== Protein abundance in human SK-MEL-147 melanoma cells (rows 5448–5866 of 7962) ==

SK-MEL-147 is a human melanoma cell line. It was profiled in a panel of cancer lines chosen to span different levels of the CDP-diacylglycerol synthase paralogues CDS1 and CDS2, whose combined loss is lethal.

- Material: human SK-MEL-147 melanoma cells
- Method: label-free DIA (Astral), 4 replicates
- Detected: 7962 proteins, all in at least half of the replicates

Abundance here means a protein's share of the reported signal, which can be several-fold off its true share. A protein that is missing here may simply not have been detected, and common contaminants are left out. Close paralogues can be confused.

Gene	Protein	Amount (ppm)	Found in
EPHB2	Ephrin type-B receptor 2	7.5	4/4
PHACTR4	Phosphatase and actin regulator 4	7.5	4/4
PIK3R1	Phosphatidylinositol 3-kinase regulatory subunit alpha	7.5	4/4
MAFK	Transcription factor MafK	7.5	3/4
POLR1E	DNA-directed RNA polymerase I subunit RPA49	7.5	3/4
ZKSCAN8	Zinc finger protein with KRAB and SCAN domains 8	7.5	4/4
LMBRD2	G-protein coupled receptor-associated protein LMBRD2	7.5	4/4
NECTIN3	Nectin-3	7.5	4/4
ST7	Suppressor of tumorigenicity 7 protein	7.4	4/4
CLSPN	Claspin	7.4	4/4
NAB2	NGFI-A-binding protein 2	7.4	4/4
CEP85	Centrosomal protein of 85 kDa	7.4	4/4
CEP290	Centrosomal protein of 290 kDa	7.4	4/4
ARHGEF11	Rho guanine nucleotide exchange factor 11	7.4	4/4
ACADS	Short-chain specific acyl-CoA dehydrogenase, mitochondrial	7.4	4/4
UBTD2/UBTD1	Ubiquitin domain-containing protein 2	7.4	4/4
INPP5A	Inositol polyphosphate-5-phosphatase A	7.4	4/4
MYC	Myc proto-oncogene protein	7.4	2/4
QRSL1	Glutamyl-tRNA(Gln) amidotransferase subunit A, mitochondrial	7.4	4/4
APH1A	Gamma-secretase subunit APH-1A	7.4	4/4
WDR59	GATOR2 complex protein WDR59	7.4	4/4
HUS1	Checkpoint protein HUS1	7.4	4/4
DNAAF2	Protein kintoun	7.4	4/4
ZFYVE21	Zinc finger FYVE domain-containing protein 21	7.4	4/4
NECAP2	Adaptin ear-binding coat-associated protein 2	7.4	4/4
DAPK3	Death-associated protein kinase 3	7.4	4/4
SCAP	Sterol regulatory element-binding protein cleavage-activating protein	7.4	4/4
POLE2	DNA polymerase epsilon subunit 2	7.4	4/4
DMAC2L	ATP synthase subunit s, mitochondrial	7.4	4/4
CAMLG	Guided entry of tail-anchored proteins factor CAMLG	7.4	4/4
ZSCAN26	Zinc finger and SCAN domain-containing protein 26	7.4	4/4
LETMD1	LETM1 domain-containing protein 1	7.3	3/4
PCCA	Propionyl-CoA carboxylase alpha chain, mitochondrial	7.3	4/4
CMTM4	CKLF-like MARVEL transmembrane domain-containing protein 4	7.3	3/4
ERMP1	Endoplasmic reticulum metallopeptidase 1	7.3	4/4
MTX3	Metaxin-3	7.3	4/4
CMC2	COX assembly mitochondrial protein 2 homolog	7.3	4/4
NDE1	Nuclear distribution protein nudE homolog 1	7.3	4/4
CCDC174	Coiled-coil domain-containing protein 174	7.3	4/4
DHRS13	Dehydrogenase/reductase SDR family member 13	7.3	4/4
ZNF580	Zinc finger protein 580	7.3	4/4
C1GALT1	Glycoprotein-N-acetylgalactosamine 3-beta-galactosyltransferase 1	7.3	4/4
SYT11	Synaptotagmin-11	7.3	4/4
KAT8	Histone acetyltransferase KAT8	7.3	4/4
C17orf75	Protein Njmu-R1	7.3	4/4
PCGF2	Polycomb group RING finger protein 2	7.3	4/4
STXBP4	Syntaxin-binding protein 4	7.3	4/4
PIP4K2B	Phosphatidylinositol 5-phosphate 4-kinase type-2 beta	7.3	4/4
MYH11	Myosin-11	7.3	2/4
SYNJ1	Synaptojanin-1	7.3	4/4
DHTKD1	2-oxoadipate dehydrogenase complex component E1	7.3	4/4
RAB4A	Ras-related protein Rab-4A	7.2	4/4
CCDC97	Coiled-coil domain-containing protein 97	7.2	4/4
CHCHD5	Coiled-coil-helix-coiled-coil-helix domain-containing protein 5	7.2	4/4
DPH6	Diphthine--ammonia ligase	7.2	4/4
ENDOG	Endonuclease G, mitochondrial	7.2	4/4
ITM2C	Integral membrane protein 2C	7.2	4/4
DYM	Dymeclin	7.2	4/4
PRR11	Proline-rich protein 11	7.2	4/4
UNK	RING finger protein unkempt homolog	7.2	4/4
SERF1A	Small EDRK-rich factor 1	7.2	4/4
DGCR8	Microprocessor complex subunit DGCR8	7.2	4/4
ARSL	Arylsulfatase L	7.2	4/4
ERCC4	DNA repair endonuclease XPF	7.2	4/4
IKBKB	Inhibitor of nuclear factor kappa-B kinase subunit beta	7.2	4/4
ARSA	Arylsulfatase A	7.2	4/4
AFF1	AF4/FMR2 family member 1	7.2	3/4
THNSL1	Threonine synthase-like 1	7.2	4/4
SYNM	Synemin	7.2	4/4
STK11IP	Serine/threonine-protein kinase 11-interacting protein	7.2	4/4
ZNF316	Zinc finger protein 316	7.2	4/4
RPUSD3	Mitochondrial mRNA pseudouridine synthase RPUSD3	7.2	4/4
POP5	Ribonuclease P/MRP protein subunit POP5	7.2	4/4
RASSF8	Ras association domain-containing protein 8	7.2	4/4
CARMIL1	F-actin-uncapping protein LRRC16A	7.1	4/4
EDEM3	ER degradation-enhancing alpha-mannosidase-like protein 3	7.1	4/4
RAD17	Cell cycle checkpoint protein RAD17	7.1	4/4
USP4	Ubiquitin carboxyl-terminal hydrolase 4	7.1	4/4
MTIF3	Translation initiation factor IF-3, mitochondrial	7.1	4/4
SLC1A4	Neutral amino acid transporter A	7.1	4/4
ZFYVE27	Protrudin	7.1	4/4
FMNL1	Formin-like protein 1	7.1	4/4
LIN9	Protein lin-9 homolog	7.1	4/4
PDK3	[Pyruvate dehydrogenase (acetyl-transferring)] kinase isozyme 3, mitochondrial	7.1	4/4
SOX9	Transcription factor SOX-9	7.1	4/4
PDE4DIP	Myomegalin	7.1	4/4
CENPE	Centromere-associated protein E	7.1	4/4
TRIM47	E3 ubiquitin-protein ligase TRIM47	7.1	4/4
ERCC5	DNA excision repair protein ERCC-5	7.1	4/4
C5orf24	UPF0461 protein C5orf24	7.1	4/4
BCKDHB	2-oxoisovalerate dehydrogenase subunit beta, mitochondrial	7.1	4/4
TRIM22	E3 ubiquitin-protein ligase TRIM22	7	4/4
PTPRA	Receptor-type tyrosine-protein phosphatase alpha	7	4/4
SPATA2	Spermatogenesis-associated protein 2	7	3/4
STK17A	Serine/threonine-protein kinase 17A	7	4/4
SEPHS2	Selenide, water dikinase 2	7	4/4
PUS7L	Pseudouridylate synthase PUS7L	7	4/4
SV2A	Synaptic vesicle glycoprotein 2A	7	4/4
GMEB2	Glucocorticoid modulatory element-binding protein 2	7	4/4
UBE2C	Ubiquitin-conjugating enzyme E2 C	7	4/4
CIR1	Corepressor interacting with RBPJ 1	7	4/4
TFDP1	Transcription factor Dp-1	7	4/4
KIF5A	Kinesin heavy chain isoform 5A	7	4/4
USP32	Ubiquitin carboxyl-terminal hydrolase 32	7	4/4
HABP4	Intracellular hyaluronan-binding protein 4	7	4/4
SKA3	Spindle and kinetochore-associated protein 3	7	4/4
ZZEF1	Zinc finger ZZ-type and EF-hand domain-containing protein 1	7	4/4
NFRKB	Nuclear factor related to kappa-B-binding protein	7	4/4
L3MBTL2	Lethal(3)malignant brain tumor-like protein 2	7	4/4
MUL1	Mitochondrial ubiquitin ligase activator of NFKB 1	7	4/4
CHD9	Chromodomain-helicase-DNA-binding protein 9	7	4/4
B4GALT3	Beta-1,4-galactosyltransferase 3	7	4/4
DOCK9	Dedicator of cytokinesis protein 9	7	4/4
IGSF3	Immunoglobulin superfamily member 3	7	4/4
MLYCD	Malonyl-CoA decarboxylase, mitochondrial	7	4/4
BLTP3B	Bridge-like lipid transfer protein family member 3B	7	4/4
HMGN3	High mobility group nucleosome-binding domain-containing protein 3	7	3/4
CEP135	Centrosomal protein of 135 kDa	7	4/4
COL13A1	Collagen alpha-1(XIII) chain	7	4/4
B4GALT7	Beta-1,4-galactosyltransferase 7	6.9	4/4
CDK5RAP2	CDK5 regulatory subunit-associated protein 2	6.9	4/4
SOS1	Son of sevenless homolog 1	6.9	4/4
IMPACT	Protein IMPACT	6.9	4/4
ACTBL2	Beta-actin-like protein 2	6.9	4/4
MON1B	Vacuolar fusion protein MON1 homolog B	6.9	4/4
ELMOD2	ELMO domain-containing protein 2	6.9	4/4
BNIP2	BCL2/adenovirus E1B 19 kDa protein-interacting protein 2	6.9	3/4
ZNF407	Zinc finger protein 407	6.9	4/4
LRATD2	Protein LRATD2	6.9	4/4
FAM234A	Protein FAM234A	6.9	4/4
SPRYD7	SPRY domain-containing protein 7	6.9	4/4
FUT8	Alpha-(1,6)-fucosyltransferase	6.9	4/4
NRP2	Neuropilin-2	6.9	4/4
ELAVL2	ELAV-like protein 2	6.9	4/4
C1GALT1C1	C1GALT1-specific chaperone 1	6.8	4/4
GTF3A	Transcription factor IIIA	6.8	4/4
FRMD6	FERM domain-containing protein 6	6.8	4/4
ALG11	GDP-Man:Man(3)GlcNAc(2)-PP-Dol alpha-1,2-mannosyltransferase	6.8	4/4
ANKRD44	Serine/threonine-protein phosphatase 6 regulatory ankyrin repeat subunit B	6.8	4/4
RAVER2	Ribonucleoprotein PTB-binding 2	6.8	4/4
COLGALT2	Procollagen galactosyltransferase 2	6.8	4/4
MIB1	E3 ubiquitin-protein ligase MIB1	6.8	4/4
MBNL1	Muscleblind-like protein 1	6.8	3/4
LENG8	Leukocyte receptor cluster member 8	6.8	4/4
L1RE1	LINE-1 retrotransposable element ORF1 protein	6.8	4/4
ZNF668	Zinc finger protein 668	6.8	4/4
RSPRY1	RING finger and SPRY domain-containing protein 1	6.8	4/4
TEFM	Transcription elongation factor, mitochondrial	6.8	4/4
SMPD1	Sphingomyelin phosphodiesterase	6.8	4/4
FAM83G	Protein FAM83G	6.8	4/4
TMED3	Transmembrane emp24 domain-containing protein 3	6.8	3/4
CMBL	Carboxymethylenebutenolidase homolog	6.8	4/4
H6PD	GDH/6PGL endoplasmic bifunctional protein	6.8	4/4
LAMB3	Laminin subunit beta-3	6.8	4/4
CYBA	Cytochrome b-245 light chain	6.8	3/4
RAD54B	DNA repair and recombination protein RAD54B	6.8	4/4
ASPSCR1	Tether containing UBX domain for GLUT4	6.8	4/4
TRMT61B	tRNA (adenine(58)-N(1))-methyltransferase, mitochondrial	6.8	4/4
EYA3	Protein phosphatase EYA3	6.8	4/4
ALKBH8	tRNA (carboxymethyluridine(34)-5-O)-methyltransferase ALKBH8	6.8	4/4
KDM5A	Lysine-specific demethylase 5A	6.8	4/4
ELP5	Elongator complex protein 5	6.8	4/4
LAYN	Layilin	6.8	4/4
TREX1	Three-prime repair exonuclease 1	6.7	4/4
ETV3	ETS translocation variant 3	6.7	4/4
TAMM41	Phosphatidate cytidylyltransferase, mitochondrial	6.7	4/4
NCS1	Neuronal calcium sensor 1	6.7	4/4
ADGRG1	Adhesion G-protein coupled receptor G1	6.7	4/4
MFSD10	Major facilitator superfamily domain-containing protein 10	6.7	4/4
SLC30A5	Proton-coupled zinc antiporter SLC30A5	6.7	4/4
DHX40	Probable ATP-dependent RNA helicase DHX40	6.7	4/4
C3orf38	Uncharacterized protein C3orf38	6.7	4/4
BCL7C	B-cell CLL/lymphoma 7 protein family member C	6.7	4/4
FUNDC1	FUN14 domain-containing protein 1	6.7	4/4
DUS1L	tRNA-dihydrouridine(16/17) synthase [NAD(P)(+)]-like	6.7	4/4
TTF1	Transcription termination factor 1	6.7	4/4
ALG13	UDP-N-acetylglucosamine transferase subunit ALG13	6.7	4/4
NMRAL1	NmrA-like family domain-containing protein 1	6.7	4/4
CDR2L	Cerebellar degeneration-related protein 2-like	6.7	4/4
ZHX2	Zinc fingers and homeoboxes protein 2	6.7	4/4
PIGU	GPI-anchor transamidase component PIGU	6.7	4/4
CCP110	Centriolar coiled-coil protein of 110 kDa	6.7	4/4
NDOR1	NADPH-dependent diflavin oxidoreductase 1	6.7	4/4
TIMP2	Metalloproteinase inhibitor 2	6.7	4/4
PLEKHA2	Pleckstrin homology domain-containing family A member 2	6.7	4/4
KLHL9/KLHL13	Kelch-like protein 9	6.7	4/4
ZNF516	Zinc finger protein 516	6.7	4/4
ZNF121	Zinc finger protein 121	6.7	4/4
PDK1	[Pyruvate dehydrogenase (acetyl-transferring)] kinase isozyme 1, mitochondrial	6.7	4/4
ARFIP2	Arfaptin-2	6.7	4/4
DNA2	DNA replication ATP-dependent helicase/nuclease DNA2	6.7	4/4
AMMECR1L	AMMECR1-like protein	6.7	4/4
EXTL3	Exostosin-like 3	6.7	4/4
GRM1	Metabotropic glutamate receptor 1	6.6	3/4
ZBTB9	Zinc finger and BTB domain-containing protein 9	6.6	4/4
SFXN2	Sideroflexin-2	6.6	4/4
MAFF	Transcription factor MafF	6.6	4/4
NEK4	Serine/threonine-protein kinase Nek4	6.6	4/4
SUMF1	Formylglycine-generating enzyme	6.6	4/4
PIMREG	Protein PIMREG	6.6	4/4
TUBGCP5	Gamma-tubulin complex component 5	6.6	4/4
AUH	Methylglutaconyl-CoA hydratase, mitochondrial	6.6	4/4
FMN1	Formin-1	6.6	4/4
SKA2	Spindle and kinetochore-associated protein 2	6.6	4/4
GSKIP	GSK3B-interacting protein	6.6	4/4
YIPF2	Protein YIPF2	6.6	3/4
PNISR	Arginine/serine-rich protein PNISR	6.6	4/4
GSTCD	Glutathione S-transferase C-terminal domain-containing protein	6.6	4/4
PHKA1	Phosphorylase b kinase regulatory subunit alpha, skeletal muscle isoform	6.6	4/4
TAOK1	Serine/threonine-protein kinase TAO1	6.6	4/4
TSC1	Hamartin	6.6	4/4
FLCN	Folliculin	6.6	4/4
B4GALNT1	Beta-1,4 N-acetylgalactosaminyltransferase 1	6.6	4/4
RFWD3	E3 ubiquitin-protein ligase RFWD3	6.6	4/4
RAB3D	Ras-related protein Rab-3D	6.6	4/4
SLC37A4	Glucose-6-phosphate exchanger SLC37A4	6.6	4/4
KCTD1	BTB/POZ domain-containing protein KCTD1	6.6	3/4
ARID4A	AT-rich interactive domain-containing protein 4A	6.6	4/4
SNX33	Sorting nexin-33	6.6	4/4
RAPGEF6	Rap guanine nucleotide exchange factor 6	6.6	4/4
EMSY	BRCA2-interacting transcriptional repressor EMSY	6.6	4/4
GTF2A1	Transcription initiation factor IIA subunit 1	6.6	4/4
UBL7	Ubiquitin-like protein 7	6.6	4/4
IVNS1ABP	Influenza virus NS1A-binding protein	6.6	4/4
SETD1A	Histone-lysine N-methyltransferase SETD1A	6.6	4/4
CDC42BPA	Serine/threonine-protein kinase MRCK alpha	6.5	4/4
AKTIP	AKT-interacting protein	6.5	4/4
CRBN	Protein cereblon	6.5	4/4
RAB27B	Ras-related protein Rab-27B	6.5	3/4
NSUN7	Putative methyltransferase NSUN7	6.5	3/4
COA1	Cytochrome c oxidase assembly factor 1 homolog	6.5	4/4
PPP1R3D	Protein phosphatase 1 regulatory subunit 3D	6.5	4/4
NBN	Nibrin	6.5	4/4
MCC	Colorectal mutant cancer protein	6.5	4/4
CD99	CD99 antigen	6.5	4/4
CNOT8	CCR4-NOT transcription complex subunit 8	6.5	4/4
NSMCE1	Non-structural maintenance of chromosomes element 1 homolog	6.5	4/4
GNA14	Guanine nucleotide-binding protein subunit alpha-14	6.5	4/4
WDFY3	WD repeat and FYVE domain-containing protein 3	6.5	4/4
MGMT	Methylated-DNA--protein-cysteine methyltransferase	6.5	4/4
GGCX	Vitamin K-dependent gamma-carboxylase	6.5	4/4
TTC9C	Tetratricopeptide repeat protein 9C	6.5	3/4
KDM5C	Lysine-specific demethylase 5C	6.5	4/4
PDIK1L	Serine/threonine-protein kinase PDIK1L	6.5	2/4
HERPUD1	Homocysteine-responsive endoplasmic reticulum-resident ubiquitin-like domain member 1 protein	6.5	4/4
SIRT3	NAD-dependent protein deacetylase sirtuin-3, mitochondrial	6.5	3/4
CCDC88A	Girdin	6.5	3/4
MTG2	Mitochondrial ribosome-associated GTPase 2	6.5	4/4
TOLLIP	Toll-interacting protein	6.5	4/4
GTF2H4	General transcription factor IIH subunit 4	6.5	4/4
PIAS2	E3 SUMO-protein ligase PIAS2	6.5	3/4
STC2	Stanniocalcin-2	6.5	4/4
BRCA1	Breast cancer type 1 susceptibility protein	6.5	4/4
ACOX3	Peroxisomal acyl-coenzyme A oxidase 3	6.5	4/4
CDC25C	M-phase inducer phosphatase 3	6.5	4/4
FASTKD1	FAST kinase domain-containing protein 1, mitochondrial	6.5	4/4
HSPA2	Heat shock-related 70 kDa protein 2	6.5	4/4
KATNA1	Katanin p60 ATPase-containing subunit A1	6.4	4/4
ZFYVE1	Zinc finger FYVE domain-containing protein 1	6.4	4/4
USP6NL	USP6 N-terminal-like protein	6.4	4/4
NR2F6	Nuclear receptor subfamily 2 group F member 6	6.4	4/4
TRIM41	E3 ubiquitin-protein ligase TRIM41	6.4	3/4
QSOX1	Sulfhydryl oxidase 1	6.4	4/4
TMEM65	Transmembrane protein 65	6.4	4/4
SLC9A1	Sodium/hydrogen exchanger 1	6.4	3/4
COX19	Cytochrome c oxidase assembly protein COX19	6.4	4/4
RTKN	Rhotekin	6.4	4/4
CREG1	Protein CREG1	6.4	4/4
TTC17	Tetratricopeptide repeat protein 17	6.4	4/4
COQ7	NADPH-dependent 3-demethoxyubiquinone 3-hydroxylase, mitochondrial	6.4	4/4
TMEM259	Membralin	6.4	4/4
ECM1	Extracellular matrix protein 1	6.4	4/4
ARID1B	AT-rich interactive domain-containing protein 1B	6.4	4/4
ESS2	Splicing factor ESS-2 homolog	6.4	4/4
TAF12	Transcription initiation factor TFIID subunit 12	6.4	4/4
STX17	Syntaxin-17	6.4	4/4
ZNF768	Zinc finger protein 768	6.4	4/4
LRRC8C	Volume-regulated anion channel subunit LRRC8C	6.4	4/4
NCOA3	Nuclear receptor coactivator 3	6.4	4/4
LONP2	Lon protease homolog 2, peroxisomal	6.3	4/4
HOMER1	Homer protein homolog 1	6.3	4/4
DGLUCY	D-glutamate cyclase, mitochondrial	6.3	4/4
MAPKAP1	Target of rapamycin complex 2 subunit MAPKAP1	6.3	4/4
DUSP10	Dual specificity protein phosphatase 10	6.3	4/4
KIFAP3	Kinesin-associated protein 3	6.3	4/4
RPUSD4	Pseudouridylate synthase RPUSD4, mitochondrial	6.3	4/4
MTMR14	Phosphatidylinositol-3,5-bisphosphate 3-phosphatase MTMR14	6.3	4/4
ATPAF2	ATP synthase mitochondrial F1 complex assembly factor 2	6.3	4/4
TGFB1	Transforming growth factor beta-1 proprotein	6.3	4/4
SULT2B1	Sulfotransferase 2B1	6.3	2/4
FGFR1OP2	FGFR1 oncogene partner 2	6.3	4/4
CHCHD1	Small ribosomal subunit protein mS37	6.3	4/4
KLHL42	Kelch-like protein 42	6.3	4/4
PPP2CB	Serine/threonine-protein phosphatase 2A catalytic subunit beta isoform	6.3	3/4
ANTKMT	Adenine nucleotide translocase lysine N-methyltransferase	6.3	4/4
GCFC2	Intron Large complex component GCFC2	6.3	4/4
SHROOM2	Protein Shroom2	6.3	4/4
MYO1D	Unconventional myosin-Id	6.3	4/4
SH2B1	SH2B adapter protein 1	6.2	4/4
SMYD4	Protein-lysine N-methyltransferase SMYD4	6.2	4/4
BRIP1	Fanconi anemia group J protein	6.2	4/4
RAB4B	Ras-related protein Rab-4B	6.2	4/4
STRIP1	Striatin-interacting protein 1	6.2	4/4
KANSL3	KAT8 regulatory NSL complex subunit 3	6.2	4/4
MTMR3	Phosphatidylinositol-3,5-bisphosphate 3-phosphatase MTMR3	6.2	4/4
FAM50B	Protein FAM50B	6.2	4/4
CEP76	Centrosomal protein of 76 kDa	6.2	4/4
HLA-E	HLA class I histocompatibility antigen, alpha chain E	6.2	4/4
CRADD	Death domain-containing protein CRADD	6.2	4/4
FUCA2	Plasma alpha-L-fucosidase	6.2	2/4
TANC2	Protein TANC2	6.2	4/4
PRR3	Proline-rich protein 3	6.2	4/4
NSL1	Kinetochore-associated protein NSL1 homolog	6.2	4/4
DNAJC30	DnaJ homolog subfamily C member 30, mitochondrial	6.2	4/4
WDR44	WD repeat-containing protein 44	6.2	4/4
LRR1	Leucine-rich repeat protein 1	6.2	4/4
CENPQ	Centromere protein Q	6.2	4/4
AADAT	Kynurenine/alpha-aminoadipate aminotransferase, mitochondrial	6.2	4/4
INPP4A	Inositol polyphosphate-4-phosphatase type I A	6.2	4/4
PLXNA1	Plexin-A1	6.1	4/4
SURF1	Surfeit locus protein 1	6.1	4/4
SLC12A9	Solute carrier family 12 member 9	6.1	4/4
MRS2	Magnesium transporter MRS2 homolog, mitochondrial	6.1	4/4
KDM1B	Lysine-specific histone demethylase 2	6.1	4/4
DGAT1	Diacylglycerol O-acyltransferase 1	6.1	4/4
DCAKD	Dephospho-CoA kinase domain-containing protein	6.1	4/4
CDKN3	Cyclin-dependent kinase inhibitor 3	6.1	3/4
CYTH3	Cytohesin-3	6.1	3/4
FBH1	F-box DNA helicase 1	6.1	4/4
AP4S1	AP-4 complex subunit sigma-1	6.1	4/4
SLC38A10	Solute carrier family 38 member 10	6.1	4/4
PLEKHA1	Pleckstrin homology domain-containing family A member 1	6.1	4/4
TBC1D2B	TBC1 domain family member 2B	6.1	4/4
SESTD1	SEC14 domain and spectrin repeat-containing protein 1	6.1	4/4
MGAT4B	Alpha-1,3-mannosyl-glycoprotein 4-beta-N-acetylglucosaminyltransferase B	6.1	3/4
ERAP2	Endoplasmic reticulum aminopeptidase 2	6.1	4/4
MAGED1	Melanoma-associated antigen D1	6.1	4/4
RSAD1	Radical S-adenosyl methionine domain-containing protein 1, mitochondrial	6.1	4/4
STBD1	Starch-binding domain-containing protein 1	6.1	4/4
MPC2	Mitochondrial pyruvate carrier 2	6.1	4/4
CBX2	Chromobox protein homolog 2	6.1	4/4
FKBP14	Peptidyl-prolyl cis-trans isomerase FKBP14	6.1	4/4
SASS6	Spindle assembly abnormal protein 6 homolog	6.1	4/4
FAT1	Protocadherin Fat 1	6.1	4/4
RCE1	CAAX prenyl protease 2	6.1	4/4
C4A/C4B	Complement C4-A	6.1	3/4
DYRK1A	Dual specificity tyrosine-phosphorylation-regulated kinase 1A	6	4/4
MADD	MAP kinase-activating death domain protein	6	4/4
MAP3K20	Mitogen-activated protein kinase kinase kinase 20	6	4/4
MMS22L	Protein MMS22-like	6	4/4
ANKS1A	Ankyrin repeat and SAM domain-containing protein 1A	6	4/4
RMI2	RecQ-mediated genome instability protein 2	6	3/4
CGB2/CGB1/CGB3/…	Choriogonadotropin subunit beta variant 2	6	4/4
LRRC20	Leucine-rich repeat-containing protein 20	6	4/4
AGAP2	Arf-GAP with GTPase, ANK repeat and PH domain-containing protein 2	6	4/4
CENPV	Centromere protein V	6	4/4
ATXN7	Ataxin-7	6	4/4
ZFYVE26	Zinc finger FYVE domain-containing protein 26	6	4/4
VARS2	Valine--tRNA ligase, mitochondrial	6	4/4
KCNN4	Intermediate conductance calcium-activated potassium channel protein 4	6	4/4
ITFG2	KICSTOR complex protein ITFG2	6	4/4
BORCS6	BLOC-1-related complex subunit 6	6	4/4
CCDC85C	Coiled-coil domain-containing protein 85C	6	4/4
RBL1	Retinoblastoma-like protein 1	6	4/4
ZNF629	Zinc finger protein 629	6	4/4
CLCN3	H(+)/Cl(-) exchange transporter 3	6	4/4
TRMT1L	tRNA (guanine(27)-N(2))-dimethyltransferase	6	4/4
ABL1	Tyrosine-protein kinase ABL1	6	4/4
ATAD5	ATPase family AAA domain-containing protein 5	6	4/4
APBB1IP	Amyloid beta A4 precursor protein-binding family B member 1-interacting protein	6	4/4
CNST	Consortin	6	4/4
ITPR1	Inositol 1,4,5-trisphosphate-gated calcium channel ITPR1	6	4/4
WRAP73	WD repeat-containing protein WRAP73	6	4/4
CREBBP	CREB-binding protein	6	4/4
RAD9A	Cell cycle checkpoint control protein RAD9A	6	4/4
PTPRJ	Receptor-type tyrosine-protein phosphatase eta	5.9	4/4
SP140L	Nuclear body protein SP140-like protein	5.9	4/4
ARHGAP10	Rho GTPase-activating protein 10	5.9	4/4
TAF9B	Transcription initiation factor TFIID subunit 9B	5.9	4/4
MUTYH	Adenine DNA glycosylase	5.9	4/4
GBP2	Guanylate-binding protein 2	5.9	4/4
SH3D19	SH3 domain-containing protein 19	5.9	4/4
MIS18BP1	Mis18-binding protein 1	5.9	4/4
KDM2B	Lysine-specific demethylase 2B	5.9	4/4
ZC3H3	Zinc finger CCCH domain-containing protein 3	5.9	3/4
AGPAT4	1-acyl-sn-glycerol-3-phosphate acyltransferase delta	5.9	3/4
TMEM131	Transmembrane protein 131	5.9	4/4
USP54	Ubiquitin carboxyl-terminal hydrolase 54	5.9	4/4
SLC26A6	Solute carrier family 26 member 6	5.9	4/4
SLC67A1	Solute carrier family 67 member A1	5.9	4/4
SUFU	Suppressor of fused homolog	5.9	4/4
PRPF38B	Pre-mRNA-splicing factor 38B	5.9	4/4
RASA2	Ras GTPase-activating protein 2	5.9	4/4
PLA2G4A	Cytosolic phospholipase A2	5.9	4/4
ENTR1	Endosome-associated-trafficking regulator 1	5.9	4/4
RABIF	Guanine nucleotide exchange factor MSS4	5.9	4/4
SNX30	Sorting nexin-30	5.9	4/4
FBXW5	F-box/WD repeat-containing protein 5	5.9	4/4
ASAP2	Arf-GAP with SH3 domain, ANK repeat and PH domain-containing protein 2	5.9	4/4
COX18	Cytochrome c oxidase assembly protein COX18, mitochondrial	5.8	4/4
SLC25A44	Solute carrier family 25 member 44	5.8	4/4
AMOTL2	Angiomotin-like protein 2	5.8	4/4
STAT5B	Signal transducer and activator of transcription 5B	5.8	4/4
FIGNL1	Fidgetin-like protein 1	5.8	4/4
TRAM2	Translocating chain-associated membrane protein 2	5.8	4/4
RNF31	E3 ubiquitin-protein ligase RNF31	5.8	4/4
PHF21A	PHD finger protein 21A	5.8	4/4
HJURP	Holliday junction recognition protein	5.8	4/4
ZNF106	Zinc finger protein 106	5.8	4/4
MEF2D	Myocyte-specific enhancer factor 2D	5.8	4/4
POP7	Ribonuclease P protein subunit p20	5.8	4/4
TUSC1	Tumor suppressor candidate gene 1 protein	5.8	4/4
NOCT	Nocturnin	5.8	4/4
WWP2	NEDD4-like E3 ubiquitin-protein ligase WWP2	5.8	4/4
AKAP10	A-kinase anchor protein 10, mitochondrial	5.8	4/4
ALDH6A1	Methylmalonate-semialdehyde/malonate-semialdehyde dehydrogenase [acylating], mitochondrial	5.8	2/4
BLOC1S3	Biogenesis of lysosome-related organelles complex 1 subunit 3	5.8	4/4
MKNK1	MAP kinase-interacting serine/threonine-protein kinase 1	5.8	4/4
MLLT10	Protein AF-10	5.8	4/4